At4g17650, (thale cress) hypothetical protein in Arabidopsis thaliana [AT4G17650]

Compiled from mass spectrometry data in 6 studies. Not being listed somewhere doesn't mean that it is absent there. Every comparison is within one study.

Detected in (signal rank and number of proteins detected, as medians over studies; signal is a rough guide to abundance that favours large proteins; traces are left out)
- seedling  #2800 of 5700 (2 studies, 2300 to 3300)

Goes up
- 96 h white light vs 0 h (etiolated) [whole seedlings of Arabidopsis thaliana Col-0 grown 3 days in the dark]: 2× (n=3)
- carbon starvation vs control with carbon [Arabidopsis thaliana Col-0 plants]: 3.7× (n=4)
- nitrogen starvation vs control with nitrogen, in atg5 knockout [Arabidopsis thaliana plants]: 2.7× (n=4)

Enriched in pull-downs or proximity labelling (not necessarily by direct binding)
- IMTACT affinity-purified vs crude mitochondrial fraction, flower buds [mitochondria from flower buds of Arabidopsis thaliana expressing the IMTACT construct]: 2.3× (n=4)
- mRACE pull-down of MTF-labelled mitochondria vs wild-type negative control, root cultures [mRACE affinity purifications from Arabidopsis thaliana root cultures]: 2.1× (n=3)